== Oryza sativa Os10g0411700 Os10g0411700 protein ==

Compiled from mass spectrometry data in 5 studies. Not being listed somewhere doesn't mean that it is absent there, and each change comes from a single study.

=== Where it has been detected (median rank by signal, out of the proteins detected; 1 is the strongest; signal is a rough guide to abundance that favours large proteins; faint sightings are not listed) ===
• seed — #70 of 6000 (1 study)
• leaf — #700 of 7700 (4 studies, 120 to 2400)
• seedling — #1600 of 4200 (1 study)

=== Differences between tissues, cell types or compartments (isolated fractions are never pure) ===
• seed vs leaf, in Oryza sativa: 3× higher (n=3)